Title: LOC123087095 (NADH dehydrogenase [ubiquinone] iron-sulfur protein 1 mitochondrial), Triticum aestivum

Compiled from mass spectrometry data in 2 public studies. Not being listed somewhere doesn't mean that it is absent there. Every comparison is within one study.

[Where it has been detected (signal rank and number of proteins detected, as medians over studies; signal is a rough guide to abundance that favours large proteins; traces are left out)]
root [#220 of 6100 (1 study)]
wheat flour [#710 of 1900 (1 study)]
sourdough bread (microbial community with Triticum aestivum) [#920 of 1800 (1 study)]
yeast bread (Triticum aestivum with Saccharomyces cerevisiae) [#850 of 1400 (1 study)]
sourdough (microbial community with Triticum aestivum) [#1300 of 2500 (1 study)]